# SPMIP6, Sperm microtubule inner protein 6 in Mus musculus [Q2MH31]

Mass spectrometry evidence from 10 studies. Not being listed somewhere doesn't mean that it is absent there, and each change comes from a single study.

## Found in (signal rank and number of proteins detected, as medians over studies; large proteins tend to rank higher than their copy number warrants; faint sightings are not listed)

  sperm  no. 280 of 4600 (2 studies, 110 to 440)
  testis  no. 1500 of 4400 (6 studies, 120 to 1900)

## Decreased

  Tmem232 knockout vs wild type — sperm from the cauda epididymis of 8-week-old male mice — 2.6-fold (n=3)
  Mov10l1 conditional knockout vs littermate control — testes of adult mice — 15-fold (n=5)
  NHWD870 (4 mg/kg, 3 weeks) vs untreated — testis of six-week-old male C57 mice — 2.2-fold (n=3)